# rpl1902, Large ribosomal subunit protein eL19B in Schizosaccharomyces pombe

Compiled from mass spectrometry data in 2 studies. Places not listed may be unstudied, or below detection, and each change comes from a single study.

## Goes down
Schizosaccharomyces pombe whole-cell lysates; phosphate-free medium for 8 h vs before starvation: 3.1-fold
Schizosaccharomyces pombe whole-cell lysates; phosphate-free medium for 12 h vs before starvation: 4.9-fold
Schizosaccharomyces pombe whole-cell lysates; phosphate-free medium for 24 h vs before starvation: 7.4-fold
culture medium of Schizosaccharomyces pombe cells grown in defined synthetic medium for 12 h; phosphate starvation for 12 h vs phosphate-replete medium: 1.9-fold (n=3)